# Tc00.1047053511277.340 – Uncharacterized protein in Trypanosoma cruzi

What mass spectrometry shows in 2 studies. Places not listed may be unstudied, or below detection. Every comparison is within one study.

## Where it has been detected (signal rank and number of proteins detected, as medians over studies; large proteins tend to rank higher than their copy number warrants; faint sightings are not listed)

  epimastigotes [rank 3000 of 7500 (1 study)]
  cultured cells (Trypanosoma cruzi with Rattus norvegicus) [rank 2000 of 3100 (1 study)]
  cultured cells [rank 2100 of 3200 (1 study)]

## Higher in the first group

  metacyclic trypomastigotes vs epimastigotes [Trypanosoma cruzi Sylvio X10 metacyclic trypomastigotes purified from culture vs Trypanosoma cruzi Sylvio X10 epimastigotes from axenic culture]: 3.1-fold (n=4)
  cell-derived trypomastigotes vs epimastigotes [Trypanosoma cruzi Sylvio X10 cell culture-derived trypomastigotes from infected H9-C2 cardiomyocyte cultures vs Trypanosoma cruzi Sylvio X10 epimastigotes from axenic culture]: 2.3-fold (n=4)